P0617C02.114 (Os07g0105600 protein), Oryza sativa [Q8L472]

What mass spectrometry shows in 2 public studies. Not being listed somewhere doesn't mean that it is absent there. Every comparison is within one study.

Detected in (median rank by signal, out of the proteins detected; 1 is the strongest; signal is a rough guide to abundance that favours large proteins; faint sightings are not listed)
• shoot | #1800 of 4300 (1 study)
• shoot (Oryza sativa with Rhizoctonia solani) | #1900 of 4300 (1 study)
• seedling | #2200 of 4200 (1 study)

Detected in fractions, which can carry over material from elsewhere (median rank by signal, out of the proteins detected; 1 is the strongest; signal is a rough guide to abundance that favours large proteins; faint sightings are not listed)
• shoot, extracellular vesicles (Oryza sativa with Rhizoctonia solani) | #960 of 3300 (1 study)

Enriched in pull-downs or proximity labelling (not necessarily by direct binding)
• pull-downs from native extracts of 2-week-old rice seedlings; pull-down from GPX1-overexpressing line vs wild type: 3.2× (n=3)